**Canis lupus Prolactin regulatory element binding (PREB)**

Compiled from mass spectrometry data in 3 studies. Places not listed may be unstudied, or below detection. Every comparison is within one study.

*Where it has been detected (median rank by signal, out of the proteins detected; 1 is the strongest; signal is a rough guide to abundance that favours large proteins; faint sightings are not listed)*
endothelial colony-forming cells — no. 1900 of 7200 (1 study)
mammary tumor — no. 1000 of 2000 (1 study)

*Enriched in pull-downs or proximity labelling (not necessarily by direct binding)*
anti-GFP pull-downs from MDCK-C7 cells expressing tagged human claudins or GFP; claudin 10b pull-down vs GFP alone: 2.7x (n=4)
anti-GFP pull-downs from MDCK-C7 cells expressing tagged human claudins or GFP; claudin 15 pull-down vs GFP alone: 3.1x (n=4)
anti-GFP pull-downs from MDCK-C7 cells expressing tagged human claudins or GFP; claudin 18.2 pull-down vs GFP alone: 2.9x (n=4)
anti-GFP pull-downs from MDCK-C7 cells expressing tagged human claudins or GFP; claudin 5 pull-down vs GFP alone: 2.3x (n=4)